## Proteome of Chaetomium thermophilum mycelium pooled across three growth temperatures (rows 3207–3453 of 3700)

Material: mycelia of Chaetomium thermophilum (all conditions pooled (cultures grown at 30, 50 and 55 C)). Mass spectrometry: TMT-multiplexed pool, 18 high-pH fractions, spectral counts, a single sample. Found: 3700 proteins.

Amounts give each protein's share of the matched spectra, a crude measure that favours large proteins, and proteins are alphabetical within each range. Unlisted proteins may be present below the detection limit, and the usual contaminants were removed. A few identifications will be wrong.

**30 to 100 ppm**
cnxH (Molybdopterin synthase catalytic subunit) [G0S1M5]; CTHT_0000710 (Major facilitator superfamily (MFS) profile domain-containing protein) [G0RYV5]; CTHT_0001520 (xanthine dehydrogenase) [G0RZ31]; CTHT_0001600 (3-oxo-5-alpha-steroid 4-dehydrogenase-like protein) [G0RZ39]; CTHT_0001740 (Queuosine 5'-phosphate N-glycosylase/hydrolase) [G0RZ53]; CTHT_0002140 (Uncharacterized protein) [G0RZ92]; CTHT_0002210 (U three protein 7) [G0RZ99]; CTHT_0002230 (Putative nicotinamide riboside protein) [G0RZA1]; CTHT_0002450 (Phosphoglycerate mutase-like protein) [G0RZC2]; CTHT_0002810 (Export control protein CHS7-like protein) [G0RZF8]; CTHT_0003110 (uS12 prolyl 3,4-dihydroxylase) [G0RZI8]; CTHT_0003210 (UDP-N-acetylglucosamine transporter-like protein) [G0RZJ8]; CTHT_0003370 (CCAAT-binding factor domain-containing protein) [G0RZL4]; CTHT_0003720 (HCNGP-like protein) [G0RZP7]; CTHT_0004400 (Disintegrin and metalloproteinase domain-containing protein B) [G0RZW0]; CTHT_0004460 (General transcription and DNA repair factor IIH subunit TFB4) [G0RXV8]; CTHT_0004840 (Histone deacetylase) [G0RXZ5]; CTHT_0005470 (Chromosome transmission fidelity protein 4) [G0RY54]; CTHT_0005610 (Hydrolase-like protein) [G0RY67]; CTHT_0005640 (Putative cytoplasm protein) [G0RY70]; CTHT_0006020 (Selenoprotein O) [G0RYA7]; CTHT_0006580 (HTH myb-type domain-containing protein) [G0RYG2]; CTHT_0006610 (Ctp-dependent diacylglycerol kinase-like protein) [G0RYG5]; CTHT_0007790 (Uncharacterized protein) [G0RYT1]; CTHT_0008040 (RBR-type E3 ubiquitin transferase) [G0RZY2].
CTHT_0008840 (Putative GTPase activating protein) [G0S059]; CTHT_0009180 (ER membrane protein complex subunit 3) [G0S090]; CTHT_0009790 (RING zinc finger-like domain-containing protein) [G0S0F0]; CTHT_0010020 (Zn(2)-C6 fungal-type domain-containing protein) [G0S0H3]; CTHT_0010100 (PHD zinc finger-like protein) [G0S0I1]; CTHT_0012150 (ABC1 atypical kinase-like domain-containing protein) [G0S130]; CTHT_0012420 (Autophagy-related protein 29) [G0S157]; CTHT_0012570 (Uncharacterized protein) [G0S172]; CTHT_0012870 (Copper transport protein) [G0S1A2]; CTHT_0013240 (Phosphatidylinositol 3-kinase VPS34) [G0S1D8]; CTHT_0013380 (Mitochondrial GTPase 1-like protein) [G0S1F2]; CTHT_0013610 (Aspartic-type endopeptidase-like protein) [G0S1H4]; CTHT_0013800 (Replication factor C subunit 1) [G0S1J3]; CTHT_0013900 (RING-CH-type domain-containing protein) [G0S1K2]; CTHT_0013920 (Ribosomal protein s17) [G0S1K4]; CTHT_0013930 (Nuclease S1-like protein) [G0S1K5]; CTHT_0014500 (Ectonucleotide pyrophosphatase/phosphodiesterase-like protein) [G0S1R1]; CTHT_0015070 (Aspartic-type endopeptidase-like protein) [G0S1W5]; CTHT_0015260 (Potassium channel tetramerisation-type BTB domain-containing protein) [G0S1Y2]; CTHT_0016040 (Putative mitochondrial dicarboxylate protein) [G0S255]; CTHT_0016390 (Putative N-acetylglucosaminyl-phosphatidylinositol protein) [G0S290]; CTHT_0016530 (DSBA-like thioredoxin domain-containing protein) [G0S2A4]; CTHT_0016810 (Uncharacterized protein) [G0S2D1]; CTHT_0016840 (Major facilitator superfamily (MFS) profile domain-containing protein) [G0S2D4]; CTHT_0017100 (Uncharacterized protein) [G0S2G0].
CTHT_0017180 (Uncharacterized protein) [G0S2G8]; CTHT_0018030 (Transcription elongation factor SPT5) [G0S2P9]; CTHT_0018590 (Uncharacterized protein) [G0S2V2]; CTHT_0018770 (WSC domain-containing protein) [G0S2W9]; CTHT_0018810 (NAD(P)-binding domain-containing protein) [G0S2X2]; CTHT_0020240 (Uncharacterized protein) [G0S3A0]; CTHT_0021190 (WW domain-containing protein) [G0S8B9]; CTHT_0021510 (Uncharacterized protein) [G0S3J8]; CTHT_0021680 (Nuclear distribution protein nudE-like protein) [G0S3L4]; CTHT_0022530 (Exocyst complex component SEC15) [G0S4E5]; CTHT_0022800 (Uncharacterized protein) [G0S4H1]; CTHT_0022870 (LRR-containing protein second PH domain-containing protein) [G0S4H7]; CTHT_0022960 (Putative cell division cycle protein) [G0S4I6]; CTHT_0023000 (C2H2-type domain-containing protein) [G0S4J0]; CTHT_0023580 (tRNA uridine 5-carboxymethylaminomethyl modification enzyme C-terminal subdomain domain-containing protein) [G0S501]; CTHT_0023890 (Histone H3-like centromeric protein CSE4) [G0S530]; CTHT_0024420 (Uncharacterized protein) [G0S5D5]; CTHT_0024470 (Uncharacterized protein) [G0S5E0]; CTHT_0024600 (Putative bud site selection protein) [G0S5F3]; CTHT_0024610 (Thioredoxin domain-containing protein) [G0S5F4]; CTHT_0024660 (Pinin/SDK/MemA protein domain-containing protein) [G0S5L3]; CTHT_0024910 (Uncharacterized protein) [G0S5N6]; CTHT_0025230 (Uncharacterized protein) [G0S5X1]; CTHT_0025280 (Uncharacterized protein) [G0S5X6]; CTHT_0025570 (Conserved oligomeric Golgi complex subunit 1) [G0S605].
CTHT_0026050 (Uncharacterized protein) [G0S6A4]; CTHT_0026230 (RRM domain-containing protein) [G0S6C1]; CTHT_0026370 (Myotubularin phosphatase domain-containing protein) [G0S6I8]; CTHT_0026500 (Serine palmitoyltransferase 2-like protein) [G0S6K1]; CTHT_0026670 (Enhancer of mRNA-decapping protein 3) [G0S6L8]; CTHT_0026720 (DNA ligase) [G0S6M3]; CTHT_0027200 (Sodium/hydrogen exchanger) [G0S6X4]; CTHT_0027220 (MAPEG family protein) [G0S6X6]; CTHT_0028790 (Uncharacterized protein) [G0S7T9]; CTHT_0028800 (AB hydrolase-1 domain-containing protein) [G0S7U0]; CTHT_0028840 (Putative FAD binding protein) [G0S7U4]; CTHT_0028950 (CBS domain-containing protein) [G0S7V5]; CTHT_0029550 (Mediator of RNA polymerase II transcription subunit 21) [G0S8E0]; CTHT_0029590 (Spindle pole body component) [G0S8E4]; CTHT_0030220 (Transglutaminase-like domain-containing protein) [G0S3Q2]; CTHT_0030510 (Major facilitator superfamily (MFS) profile domain-containing protein) [G0S3S9]; CTHT_0030640 (Radical SAM core domain-containing protein) [G0S444]; CTHT_0031250 (Extracellular membrane protein CFEM domain-containing protein) [G0S4J7]; CTHT_0031450 (DUF7053 domain-containing protein) [G0S4L7]; CTHT_0031510 (Ribosomal RNA-processing protein 1) [G0S4M2]; CTHT_0032630 (Fatty acid hydroxylase domain-containing protein) [G0S586]; CTHT_0032640 (4a-hydroxytetrahydrobiopterin dehydratase) [G0S587]; CTHT_0032670 (Vps72/YL1 C-terminal domain-containing protein) [G0S590]; CTHT_0033170 (Bystin-like protein) [G0S5J4]; CTHT_0033380 (Putative DNA mismatch repair protein) [G0S5R8].
CTHT_0033400 (Ribosome biogenesis protein Urb1) [G0S5S0]; CTHT_0033970 (Putative ARF guanine-nucleotide exchange factor) [G0S629]; CTHT_0034060 (Cutinase transcription factor 1 alpha-like protein) [G0S638]; CTHT_0034310 (Uncharacterized protein) [G0S662]; CTHT_0034630 (Exocyst complex component EXO84) [G0S6E5]; CTHT_0034830 (Uncharacterized protein) [G0S6G4]; CTHT_0035020 (Transcription initiation factor IIB) [G0S6N6]; CTHT_0035070 (Uncharacterized protein) [G0S6P0]; CTHT_0035430 (Uncharacterized protein) [G0S6S5]; CTHT_0035550 (DNA-directed RNA polymerase) [G0S6Z1]; CTHT_0036030 (RNA polymerase II holoenzyme cyclin-like subunit) [G0S738]; CTHT_0036750 (Vacuolar protein-sorting-associated protein 36) [G0S7L4]; CTHT_0036920 (Serine/threonine-protein phosphatase) [G0S7N1]; CTHT_0036970 (Probable kinetochore protein NUF2) [G0S7N6]; CTHT_0037070 (Eukaryotic translation initiation factor eIF1a-like protein) [G0S7P5]; CTHT_0037600 (Pectinesterase) [G0S800]; CTHT_0038090 (Uncharacterized protein) [G0S8A1]; CTHT_0038120 (Uncharacterized protein) [G0S8A4]; CTHT_0038170 (Non-structural maintenance of chromosomes element 1 homolog) [G0S8A9]; CTHT_0038520 (F-box domain-containing protein) [G0S8L6]; CTHT_0039000 (Putative LAS seventeen-binding protein) [G0S3V3]; CTHT_0039220 (DNA replication licensing factor MCM6) [G0S3X5]; CTHT_0039480 (ER membrane protein complex subunit 4) [G0S4A5]; CTHT_0039740 (Putative siderochrome-iron transporter protein) [G0S4D0]; CTHT_0040450 (Uncharacterized protein) [G0S9Z6].
CTHT_0040870 (Major facilitator superfamily (MFS) profile domain-containing protein) [G0SA36]; CTHT_0041310 (Uncharacterized protein) [G0SA80]; CTHT_0041330 (Alpha/beta hydrolase fold-3 domain-containing protein) [G0SA82]; CTHT_0041420 (glucan 1,3-beta-glucosidase) [G0SA91]; CTHT_0041890 (Transporter-like protein) [G0SAD5]; CTHT_0042280 (Protein farnesyltransferase subunit beta) [G0SAH2]; CTHT_0042500 (Tudor domain-containing protein) [G0SAJ4]; CTHT_0042510 (Putative nucleotide binding protein) [G0SAJ5]; CTHT_0042920 (Uncharacterized protein) [G0SAN6]; CTHT_0042980 (HECT-type E3 ubiquitin transferase) [G0SAP1]; CTHT_0043710 (ESCRT-II complex subunit VPS25) [G0S8W9]; CTHT_0043920 (DNA-(Apurinic or apyrimidinic site) lyase-like protein) [G0S8Y8]; CTHT_0044210 (Elongation factor 1 alpha-like protein) [G0S917]; CTHT_0044270 (Uncharacterized protein) [G0S923]; CTHT_0044430 (ABC transporter domain-containing protein) [G0S939]; CTHT_0044610 (Protein YIP) [G0S955]; CTHT_0044890 (Oxidoreductase-like domain-containing protein) [G0S982]; CTHT_0045720 (Uncharacterized protein) [G0S9F7]; CTHT_0045850 (Uncharacterized protein) [G0S9G9]; CTHT_0045920 (DNA/RNA-binding protein Alba-like domain-containing protein) [G0S9H6]; CTHT_0047180 (Protein kinase domain-containing protein) [G0S9U2]; CTHT_0047360 (RNA helicase) [G0S9V9]; CTHT_0047630 (Acyltransferase MbtK/IucB-like conserved domain-containing protein) [G0SAS9]; CTHT_0048020 (chitinase) [G0SAW4]; CTHT_0048270 (Uncharacterized protein) [G0SAY8].
CTHT_0048620 (Uncharacterized protein) [G0SB23]; CTHT_0048720 (GPI transamidase-like protein) [G0SB33]; CTHT_0048760 (Ubiquitin carboxyl-terminal hydrolase-like protein) [G0SB37]; CTHT_0049200 (Uncharacterized protein) [G0SB79]; CTHT_0050130 (Putative cellulose binding protein) [G0SBF9]; CTHT_0050300 (Rubisco LSMT substrate-binding domain-containing protein) [G0SCV0]; CTHT_0050540 (Inositol oxygenase) [G0SD25]; CTHT_0050810 (PNPLA domain-containing protein) [G0SD49]; CTHT_0051340 (dual-specificity kinase) [G0SDD0]; CTHT_0051720 (rRNA methyltransferase 1, mitochondrial) [G0SDG7]; CTHT_0052170 (Uncharacterized protein) [G0SDL1]; CTHT_0052220 (Putative complex I protein) [G0SDL6]; CTHT_0052620 (DUF952 domain-containing protein) [G0SDQ5]; CTHT_0052840 (Putative mitochondrial carrier protein) [G0SDS7]; CTHT_0053070 (Mitochondrial thiamine pyrophosphate carrier 1) [G0SDU9]; CTHT_0053340 (DUF7707 domain-containing protein) [G0SDX5]; CTHT_0053860 (histidine kinase) [G0SBK1]; CTHT_0054660 (Uncharacterized protein) [G0SBS9]; CTHT_0054750 (Uncharacterized protein) [G0SBT8]; CTHT_0055470 (Uncharacterized protein) [G0SC08]; CTHT_0056400 (E3 ubiquitin-protein ligase) [G0SC93]; CTHT_0056420 (WIBG Mago-binding domain-containing protein) [G0SC95]; CTHT_0056510 (Peptide hydrolase) [G0SCA3]; CTHT_0056630 (P-type Ca(2+) transporter) [G0SCB5]; CTHT_0056670 (Uncharacterized protein) [G0SCB9].
CTHT_0056780 (Serine/threonine-protein phosphatase 2A activator) [G0SCD0]; CTHT_0057430 (Calcineurin-like phosphoesterase domain-containing protein) [G0SCJ2]; CTHT_0057890 (RRM domain-containing protein) [G0SCN8]; CTHT_0058760 (Helix-turn-helix domain-containing protein) [G0SCY0]; CTHT_0058820 (Uncharacterized protein) [G0SCY5]; CTHT_0059110 (P-type Cu(+) transporter) [G0SD65]; CTHT_0059150 (Ubiquitin-conjugating enzyme E2 2) [G0SD69]; CTHT_0059260 (J domain-containing protein) [G0SD80]; CTHT_0059690 (General alpha-glucoside permease) [G0SEU0]; CTHT_0059710 (chitin synthase) [G0SEU2]; CTHT_0059750 (Putative exocyst complex component sec10 protein) [G0SEU6]; CTHT_0059920 (Putative GTP binding protein) [G0SEW3]; CTHT_0060040 (WH2 domain-containing protein) [G0SEX5]; CTHT_0060190 (RRM domain-containing protein) [G0SEZ0]; CTHT_0060250 (Putative carbohydrate transmembrane transporter protein) [G0SEZ6]; CTHT_0060260 (RRM domain-containing protein) [G0SEZ7]; CTHT_0060470 (Uncharacterized protein) [G0SF17]; CTHT_0061040 (Uncharacterized protein) [G0SF73]; CTHT_0061440 (DNA-directed RNA polymerase RBP11-like dimerisation domain-containing protein) [G0SFB3]; CTHT_0061470 (DNA-directed DNA polymerase) [G0SFB6]; CTHT_0061800 (Alpha-methylacyl-CoA racemase-like protein) [G0SFE9]; CTHT_0061840 (Uncharacterized protein) [G0SFF3]; CTHT_0061880 (Uncharacterized protein) [G0SFF7]; CTHT_0061980 (RRM domain-containing protein) [G0SE06]; CTHT_0062100 (CP-type G domain-containing protein) [G0SE18].
CTHT_0062130 (Flavin-containing monooxygenase-like protein) [G0SE21]; CTHT_0062700 (Uncharacterized protein) [G0SE71]; CTHT_0062740 (Forkhead associated domain-containing protein) [G0SE75]; CTHT_0063070 (Nucleobase, nucleoside, nucleotide kinase-like protein) [G0SEA6]; CTHT_0063470 (Translation initiation factor eIF2B subunit beta) [G0SEE6]; CTHT_0063740 (Uncharacterized protein) [G0SEH2]; CTHT_0065240 (E2 ubiquitin-conjugating enzyme) [G0SG68]; CTHT_0065500 (NTF2 domain-containing protein) [G0SG92]; CTHT_0065880 (Glutamyl-tRNA synthetase-like protein) [G0SGD0]; CTHT_0065930 (14-3-3 domain-containing protein) [G0SGD5]; CTHT_0066150 (Ubiquitin conjugating enzyme-like protein) [G0SGF6]; CTHT_0066750 (Putative SAC3 family protein) [G0SGL4]; CTHT_0066890 (DUF218 domain-containing protein) [G0SGM7]; CTHT_0066990 (Uncharacterized protein) [G0SGN5]; CTHT_0067080 (DNA mismatch repair protein) [G0SGP4]; CTHT_0067290 (Uncharacterized protein) [G0SGR5]; CTHT_0067880 (Uncharacterized protein) [G0SGX2]; CTHT_0067920 (Tgf beta receptor associated protein 1-like protein) [G0SGX6]; CTHT_0068340 (Protein kinase domain-containing protein) [G0SH16]; CTHT_0068900 (M7G(5')pppn diphosphatase-like protein) [G0SH67]; CTHT_0068950 (alpha-1,2-Mannosidase) [G0SH72]; CTHT_0069430 (Peroxisomal membrane protein pex17-like protein) [G0SHB5]; CTHT_0069560 (Putative ATP-binding cassette (ABC) transporter protein) [G0SHC7]; CTHT_0069980 (Glutathione S-transferase-like protein) [G0SHG9]; CTHT_0070100 (Putative chromatin binding protein) [G0SHI1].
CTHT_0070280 (Uncharacterized protein) [G0SHJ9]; CTHT_0070290 (DUF2423 domain-containing protein) [G0SHK0]; CTHT_0070760 (SH3 domain-containing protein) [G0SFG8]; CTHT_0070810 (Peptidyl-prolyl cis-trans isomerase-like 2) [G0SFH2]; CTHT_0071480 (Vacuolar import and degradation protein 21) [G0SFN4]; CTHT_0072320 (Methyltransferase-like protein) [G0SFW0]; CTHT_0072900 (Putative ubiquitin-protein) [G0SHP6]; CTHT_0072990 (Mitochondrial pyruvate carrier) [G0SHQ4]; CTHT_0073260 (Cytochrome c oxidase assembly factor 3) [G0SHT1]; CTHT_0073830 (tetrahydrofolate synthase) [G0SHY6]; CTHT_0074250 (Non-homologous end-joining factor 1) [G0SI26]; CTHT_0074530 (WW domain-containing protein) [G0SI52]; CTHT_0074630 (Uncharacterized protein) [G0SI61]; DAD2 (DASH complex subunit DAD2) [G0RZB3]; EFM5 (Protein-lysine N-methyltransferase EFM5) [G0SB36]; MDM10 (Mitochondrial distribution and morphology protein 10) [G0SFK6]; MED10 (Mediator of RNA polymerase II transcription subunit 10) [G0S431]; MED8 (Mediator of RNA polymerase II transcription subunit 8) [G0SCZ3]; NBP35 (Cytosolic Fe-S cluster assembling factor nbp35-like protein) [G0S3W2]; NOG1 (Nucleolar GTP-binding protein 1) [G0S8F1]; POM34 (Nucleoporin POM34) [G0S7R3]; VPS13 (Intermembrane lipid transfer protein VPS13) [G0S3B8].